# Persistent organic pollutants in human abdominal subcutaneous adipose tissue from adolescents with severe obesity

Abdominal subcutaneous fat was collected during bariatric surgery in adolescents with severe obesity. It was analysed by targeted gas chromatography with high-resolution mass spectrometry for a panel of persistent organic pollutants: dioxins, organochlorine pesticides, PCBs and PBDE flame retardants. These lipophilic chemicals enter the body through diet and the environment and build up in fat over years.

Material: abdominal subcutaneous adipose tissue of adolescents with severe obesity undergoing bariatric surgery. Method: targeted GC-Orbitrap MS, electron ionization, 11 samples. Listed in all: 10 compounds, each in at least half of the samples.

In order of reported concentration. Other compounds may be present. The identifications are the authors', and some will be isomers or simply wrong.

Rank,Molecule,Found in
1,"p,p'-DDE",11/11
2,PBDE 47,11/11
3,Hexachlorobenzene,11/11
4,PBDE 154,11/11
5,PBDE 100,10/11
6,PBDE 99,7/11
7,PCB 28,11/11
8,cis-Nonachlor,10/11
9,PCB 153,10/11
10,PBDE 28,6/11

p,p'-DDE and the flame retardant PBDE 47 together make up most of the measured pollutant burden here. Several other brominated flame retardants (PBDE 100, 99 and 154) and hexachlorobenzene follow. Only compounds on the targeted panel were measured.